== Myopic (mop), Drosophila melanogaster ==

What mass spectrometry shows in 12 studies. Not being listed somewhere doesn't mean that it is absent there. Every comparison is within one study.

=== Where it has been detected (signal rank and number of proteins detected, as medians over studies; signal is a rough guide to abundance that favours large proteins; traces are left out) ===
* S2R+ cells | rank 890 of 4200 (1 study)
* testis | rank 1500 of 5700 (1 study)
* midgut | rank 1200 of 2400 (1 study)
* S2 cells (Drosophila melanogaster with Cricket paralysis virus) | rank 930 of 1400 (1 study)
* prepupa | rank 2400 of 6900 (1 study)
* head | rank 2300 of 5300 (3 studies, 1100 to 3200)
* larva | rank 2700 of 5100 (2 studies, 2300 to 3100)

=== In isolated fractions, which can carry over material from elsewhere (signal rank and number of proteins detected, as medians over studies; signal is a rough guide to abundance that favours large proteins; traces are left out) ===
* S2 cells, lipid droplets | rank 1000 of 4100 (1 study)

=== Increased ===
* 0 h RPF vs -4 h RPF — midguts of w1118 Drosophila melanogaster animals — 1.6-fold (n=4)

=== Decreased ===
* heterozygous atg2 mutation vs mtDNA mutator alone — whole third instar Drosophila melanogaster larvae — 1.6-fold (n=4)

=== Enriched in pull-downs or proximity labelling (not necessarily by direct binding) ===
* MIM-Emerald pull-down vs yw control pull-down — anti-GFP pull-downs from salivary glands of third instar Drosophila melanogaster larvae — 3.8-fold (n=4)

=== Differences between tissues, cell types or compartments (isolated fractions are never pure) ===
* jump muscle vs flight muscle — Drosophila melanogaster — 2.4-fold lower (n=2)